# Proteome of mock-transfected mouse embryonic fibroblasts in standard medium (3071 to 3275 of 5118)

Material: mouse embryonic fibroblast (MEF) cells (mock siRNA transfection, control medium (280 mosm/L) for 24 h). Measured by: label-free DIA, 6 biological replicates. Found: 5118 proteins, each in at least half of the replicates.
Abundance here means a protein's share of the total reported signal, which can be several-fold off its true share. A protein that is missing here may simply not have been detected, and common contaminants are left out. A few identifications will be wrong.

3071. Sec61a2 – Protein transport protein Sec61 subunit alpha isoform 2	26 ppm
3072. Pdpn – Podoplanin	26 ppm
3073. Acp6 – Lysophosphatidic acid phosphatase type 6	26 ppm
3074. Arl6ip1 – ADP-ribosylation factor-like protein 6-interacting protein 1	26 ppm
3075. Reps1 – RalBP1-associated Eps domain-containing protein 1	26 ppm
3076. Dapk3 – Death-associated protein kinase 3	26 ppm
3077. Scrn1 – Secernin-1	26 ppm
3078. Rbm42 – RNA-binding protein 42	26 ppm
3079. Hdac3 – Histone deacetylase 3	26 ppm
3080. Lrrc41 – Leucine-rich repeat-containing protein 41	26 ppm
3081. Eral1 – GTPase Era, mitochondrial	26 ppm
3082. Dhx8 – ATP-dependent RNA helicase DHX8	26 ppm
3083. Ppl – Periplakin	26 ppm
3084. Crlf3 – Cytokine receptor-like factor 3	26 ppm
3085. Atp5pf – ATP synthase peripheral stalk subunit F6, mitochondrial	26 ppm
3086. Ptpn12 – Tyrosine-protein phosphatase non-receptor type 12	26 ppm
3087. Vcpip1 – Deubiquitinating protein VCPIP1	26 ppm
3088. Cwc25 – Pre-mRNA-splicing factor CWC25 homolog	26 ppm
3089. RtcA – RNA 3'-terminal phosphate cyclase	25 ppm
3090. Irf2bp2 – Interferon regulatory factor 2-binding protein 2	25 ppm
3091. Plbd2 – Putative phospholipase B-like 2	25 ppm
3092. Zc3hc1 – Zinc finger C3HC-type protein 1	25 ppm
3093. Washc2 – WASH complex subunit 2	25 ppm
3094. Cdk5 – Cyclin-dependent kinase 5	25 ppm
3095. Cdc20 – Cell division cycle protein 20 homolog	25 ppm
3096. Aspscr1 – Tether containing UBX domain for GLUT4	25 ppm
3097. Wdr62 – WD repeat-containing protein 62	25 ppm
3098. Mrpl19 – Large ribosomal subunit protein bL19m	25 ppm
3099. Kif1c/Kif1b – Kinesin-like protein KIF1C	25 ppm
3100. Ston1 – Stonin-1	25 ppm
3101. Stag1 – Cohesin subunit SA-1	25 ppm
3102. Hirip3 – HIRA-interacting protein 3	25 ppm
3103. Ep400 – E1A-binding protein p400	25 ppm
3104. Pi4ka – Phosphatidylinositol 4-kinase alpha	25 ppm
3105. Spryd4 – SPRY domain-containing protein 4	25 ppm
3106. Szrd1 – SUZ RNA-binding domain-containing	25 ppm
3107. Mtx2 – Metaxin-2	25 ppm
3108. Surf1 – Surfeit locus protein 1	25 ppm
3109. Gfm2 – Ribosome-releasing factor 2, mitochondrial	25 ppm
3110. Hibadh – 3-hydroxyisobutyrate dehydrogenase, mitochondrial	25 ppm
3111. Ppp1r8 – Nuclear inhibitor of protein phosphatase 1	25 ppm
3112. Alg9 – Alpha-1,2-mannosyltransferase ALG9	25 ppm
3113. Tmem205 – Transmembrane protein 205	25 ppm
3114. Ythdc1 – YTH domain-containing protein 1	25 ppm
3115. Nsun4 – 5-cytosine rRNA methyltransferase NSUN4	25 ppm
3116. Tomm22 – Mitochondrial import receptor subunit TOM22 homolog	25 ppm
3117. Ppp2r1b – Serine/threonine-protein phosphatase 2A 65 kDa regulatory subunit A beta isoform	25 ppm
3118. Krt19 – Keratin, type I cytoskeletal 19	25 ppm
3119. Slc7a6 – Y+L amino acid transporter 2	25 ppm
3120. Dip2b – Disco-interacting protein 2 homolog B	25 ppm
3121. Dnajb4 – DnaJ homolog subfamily B member 4	25 ppm
3122. Bicc1 – Protein bicaudal C homolog 1	25 ppm
3123. Tjap1 – Tight junction-associated protein 1	25 ppm
3124. Hagh – Hydroxyacylglutathione hydrolase, mitochondrial	25 ppm
3125. Smtn – Smoothelin	25 ppm
3126. Retreg3 – Reticulophagy regulator 3	25 ppm
3127. Nedd4l – E3 ubiquitin-protein ligase NEDD4-like	25 ppm
3128. Dhrs7 – Dehydrogenase/reductase SDR family member 7	25 ppm
3129. Fdx1 – Adrenodoxin, mitochondrial	25 ppm
3130. Ctcf – Transcriptional repressor CTCF	25 ppm
3131. Stat1 – Signal transducer and activator of transcription 1	25 ppm
3132. Pccb – Propionyl-CoA carboxylase beta chain, mitochondrial	25 ppm
3133. Stim2 – Stromal interaction molecule 2	25 ppm
3134. Eefsec – Selenocysteine-specific elongation factor	25 ppm
3135. Vars2 – Valine--tRNA ligase, mitochondrial	25 ppm
3136. Rida – 2-iminobutanoate/2-iminopropanoate deaminase	25 ppm
3137. Man1b1 – Endoplasmic reticulum mannosyl-oligosaccharide 1,2-alpha-mannosidase	25 ppm
3138. Dhx33 – ATP-dependent RNA helicase DHX33	25 ppm
3139. Lemd2 – LEM domain-containing protein 2	24 ppm
3140. Ythdf1 – YTH domain-containing family protein 1	24 ppm
3141. Nup58 – Nucleoporin p58/p45	24 ppm
3142. Mtrr – Methionine synthase reductase	24 ppm
3143. Ccnk – Cyclin-K	24 ppm
3144. Coro7 – Coronin-7	24 ppm
3145. Med23 – Mediator of RNA polymerase II transcription subunit 23	24 ppm
3146. Gpr39 – G-protein coupled receptor 39	24 ppm
3147. Kif20b – Kinesin-like protein KIF20B	24 ppm
3148. Pip4k2a – Phosphatidylinositol 5-phosphate 4-kinase type-2 alpha	24 ppm
3149. Bag1 – BAG family molecular chaperone regulator 1	24 ppm
3150. Zpr1 – Zinc finger protein ZPR1	24 ppm
3151. Tacc1 – Transforming acidic coiled-coil-containing protein 1	24 ppm
3152. Nudt9 – ADP-ribose pyrophosphatase, mitochondrial	24 ppm
3153. Man2a1 – Alpha-mannosidase 2	24 ppm
3154. Gpc1 – Glypican-1	24 ppm
3155. Gmppa – Mannose-1-phosphate guanylyltransferase regulatory subunit alpha	24 ppm
3156. Gtf3c2 – General transcription factor 3C polypeptide 2	24 ppm
3157. Aida – Axin interactor, dorsalization-associated protein	24 ppm
3158. Manbal – Protein MANBAL	24 ppm
3159. Pdxk – Pyridoxal kinase	24 ppm
3160. Klhl9 – Kelch-like protein 9	24 ppm
3161. Ephb3 – Ephrin type-B receptor 3	24 ppm
3162. Dnajc17 – DnaJ homolog subfamily C member 17	24 ppm
3163. Mvb12a – Multivesicular body subunit 12A	24 ppm
3164. Xpot – Exportin-T	24 ppm
3165. Riox2 – Ribosomal oxygenase 2	24 ppm
3166. Cbx8 – Chromobox protein homolog 8	24 ppm
3167. Wdr91 – WD repeat-containing protein 91	24 ppm
3168. Unc119 – Protein unc-119 homolog A	24 ppm
3169. Necap1 – Adaptin ear-binding coat-associated protein 1	24 ppm
3170. Ptgr3 – Prostaglandin reductase-3	24 ppm
3171. Cog5 – Conserved oligomeric Golgi complex subunit 5	24 ppm
3172. Pole – DNA polymerase epsilon catalytic subunit A	24 ppm
3173. Aarsd1 – Alanyl-tRNA editing protein Aarsd1	24 ppm
3174. Ylpm1 – YLP motif-containing protein 1	24 ppm
3175. Rap2c – Ras-related protein Rap-2c	24 ppm
3176. Atp6v0a2 – V-type proton ATPase 116 kDa subunit a 2	24 ppm
3177. Taf9 – Transcription initiation factor TFIID subunit 9	24 ppm
3178. Man2b1 – Lysosomal alpha-mannosidase	24 ppm
3179. Camlg – Guided entry of tail-anchored proteins factor CAMLG	24 ppm
3180. Sel1l – Protein sel-1 homolog 1	24 ppm
3181. Ovca2 – Esterase OVCA2	24 ppm
3182. Pde6d – Retinal rod rhodopsin-sensitive cGMP 3',5'-cyclic phosphodiesterase subunit delta	24 ppm
3183. Prkca – Protein kinase C alpha type	24 ppm
3184. Mtpap – Poly(A) RNA polymerase, mitochondrial	24 ppm
3185. Ripk1 – Receptor-interacting serine/threonine-protein kinase 1	24 ppm
3186. Hax1 – HCLS1-associated protein X-1	24 ppm
3187. Abcb1b/Abcb1a – ATP-dependent translocase ABCB1	24 ppm
3188. Med14 – Mediator of RNA polymerase II transcription subunit 14	24 ppm
3189. Ssu72 – RNA polymerase II subunit A C-terminal domain phosphatase SSU72	24 ppm
3190. Klhdc4 – Kelch domain-containing protein 4	24 ppm
3191. Pard3 – Partitioning defective 3 homolog	24 ppm
3192. Myd88 – Myeloid differentiation primary response protein MyD88	24 ppm
3193. Rap1b – Ras-related protein Rap-1b	24 ppm
3194. Vps39 – Vam6/Vps39-like protein	24 ppm
3195. Slfn9 – Schlafen family member 9	23 ppm
3196. Slc15a4 – Solute carrier family 15 member 4	23 ppm
3197. Akap1 – A-kinase anchor protein 1, mitochondrial	23 ppm
3198. Rpp38 – Ribonuclease P protein subunit p38	23 ppm
3199. Fam234a – Protein FAM234A	23 ppm
3200. Q80WR5 – UPF0688 protein C1orf174 homolog	23 ppm
3201. Shc1 – SHC-transforming protein 1	23 ppm
3202. Znf622 – Cytoplasmic 60S subunit biogenesis factor ZNF622	23 ppm
3203. Akap5 – A-kinase anchor protein 5	23 ppm
3204. Dcaf8 – DDB1- and CUL4-associated factor 8	23 ppm
3205. Usp15 – Ubiquitin carboxyl-terminal hydrolase 15	23 ppm
3206. Glb1 – Beta-galactosidase	23 ppm
3207. Agk – Acylglycerol kinase, mitochondrial	23 ppm
3208. Nadk2 – NAD kinase 2, mitochondrial	23 ppm
3209. Dck – Deoxycytidine kinase	23 ppm
3210. Uba5 – Ubiquitin-like modifier-activating enzyme 5	23 ppm
3211. Ntmt1 – N-terminal Xaa-Pro-Lys N-methyltransferase 1	23 ppm
3212. Abcb10 – ATP-binding cassette sub-family B member 10, mitochondrial	23 ppm
3213. Lpcat4 – Lysophospholipid acyltransferase LPCAT4	23 ppm
3214. Nbr1 – Next to BRCA1 gene 1 protein	23 ppm
3215. C1d – Nuclear nucleic acid-binding protein C1D	23 ppm
3216. Fam76b – Protein FAM76B	23 ppm
3217. Ctdp1 – RNA polymerase II subunit A C-terminal domain phosphatase	23 ppm
3218. Mbnl2 – Muscleblind-like protein 2	23 ppm
3219. Cox7b – Cytochrome c oxidase subunit 7B, mitochondrial	23 ppm
3220. Aup1 – Lipid droplet-regulating VLDL assembly factor AUP1	23 ppm
3221. Usp36 – Ubiquitin carboxyl-terminal hydrolase 36	23 ppm
3222. Sco2 – Protein SCO2 homolog, mitochondrial	23 ppm
3223. Ctdsp1 – Carboxy-terminal domain RNA polymerase II polypeptide A small phosphatase 1	23 ppm
3224. Kdm3b – Lysine-specific demethylase 3B	23 ppm
3225. Git1 – ARF GTPase-activating protein GIT1	23 ppm
3226. Atp7a – Copper-transporting ATPase 1	23 ppm
3227. Dido1 – Death-inducer obliterator 1	23 ppm
3228. Tex264 – Testis-expressed protein 264 homolog	23 ppm
3229. Agap3 – Arf-GAP with GTPase, ANK repeat and PH domain-containing protein 3	23 ppm
3230. Wdr55 – WD repeat-containing protein 55	23 ppm
3231. Wdr11 – WD repeat-containing protein 11	23 ppm
3232. Ttc27 – Tetratricopeptide repeat protein 27	23 ppm
3233. Prmt3 – Protein arginine N-methyltransferase 3	23 ppm
3234. Keap1 – Kelch-like ECH-associated protein 1	23 ppm
3235. Rab4b – Ras-related protein Rab-4B	23 ppm
3236. Gclc – Glutamate--cysteine ligase catalytic subunit	23 ppm
3237. Med24 – Mediator of RNA polymerase II transcription subunit 24	22 ppm
3238. Htatsf1 – 17S U2 SnRNP complex component HTATSF1	22 ppm
3239. Creb1 – Cyclic AMP-responsive element-binding protein 1	22 ppm
3240. Fhod1 – FH1/FH2 domain-containing protein 1	22 ppm
3241. Sema3c – Semaphorin-3C	22 ppm
3242. Alkbh3 – Alpha-ketoglutarate-dependent dioxygenase alkB homolog 3	22 ppm
3243. Tbc1d5 – TBC1 domain family member 5	22 ppm
3244. Tmem237 – Transmembrane protein 237	22 ppm
3245. Bckdha – 2-oxoisovalerate dehydrogenase subunit alpha, mitochondrial	22 ppm
3246. Rmdn1 – Regulator of microtubule dynamics protein 1	22 ppm
3247. Tmem41b – Transmembrane protein 41B	22 ppm
3248. Bud23 – 18S rRNA (guanine-N(7))-methyltransferase	22 ppm
3249. Tcf25 – Ribosome quality control complex subunit TCF25	22 ppm
3250. Kri1 – Protein KRI1 homolog	22 ppm
3251. Scfd2 – Sec1 family domain-containing protein 2	22 ppm
3252. Rbpms – RNA-binding protein with multiple splicing	22 ppm
3253. Mlf2 – Myeloid leukemia factor 2	22 ppm
3254. Rps6kb1 – Ribosomal protein S6 kinase beta-1	22 ppm
3255. Pycr1 – Pyrroline-5-carboxylate reductase 1, mitochondrial	22 ppm
3256. Rassf1 – Ras association domain-containing protein 1	22 ppm
3257. Wdr76 – WD repeat-containing protein 76	22 ppm
3258. Gmpr2 – GMP reductase 2	22 ppm
3259. Ca13 – Carbonic anhydrase 13	22 ppm
3260. Nab2 – NGFI-A-binding protein 2	22 ppm
3261. Gtf2e1 – General transcription factor IIE subunit 1	22 ppm
3262. Pals2 – Protein PALS2	22 ppm
3263. Prss23 – Serine protease 23	22 ppm
3264. Suox – Sulfite oxidase, mitochondrial	22 ppm
3265. Itgb3 – Integrin beta-3	22 ppm
3266. Trappc1 – Trafficking protein particle complex subunit 1	22 ppm
3267. Cwc27 – Spliceosome-associated protein CWC27 homolog	22 ppm
3268. Tmem59 – Transmembrane protein 59	22 ppm
3269. Vti1a – Vesicle transport through interaction with t-SNAREs homolog 1A	22 ppm
3270. Slc35a1 – CMP-sialic acid transporter	22 ppm
3271. Cc2d1a – Coiled-coil and C2 domain-containing protein 1A	22 ppm
3272. Pcyt2 – Ethanolamine-phosphate cytidylyltransferase	22 ppm
3273. Aebp1 – Adipocyte enhancer-binding protein 1	22 ppm
3274. Elmo2 – Engulfment and cell motility protein 2	22 ppm
3275. Ifitm2 – Interferon-induced transmembrane protein 2	22 ppm